Pentonic acids

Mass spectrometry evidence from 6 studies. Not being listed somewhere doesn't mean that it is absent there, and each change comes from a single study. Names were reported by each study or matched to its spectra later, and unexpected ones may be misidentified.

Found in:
- blood plasma (Homo sapiens) [2 studies]
- skeletal muscle (Bos taurus) [1 study]
- liver (Mus musculus) [1 study]
- liver (Rattus norvegicus) [1 study]
- blood plasma (Rattus norvegicus) [1 study]

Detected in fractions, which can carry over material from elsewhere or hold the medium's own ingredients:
- HL-1 cells, culture medium (Mus musculus) [1 study]

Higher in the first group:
- HIP human amylin transgenic vs wild type — brain of 1-year-old rats — 2.4x (n=10)
- human amylin transgenic (HIP) vs wild type — liver of 1-year-old rats — 1.5x (n=10)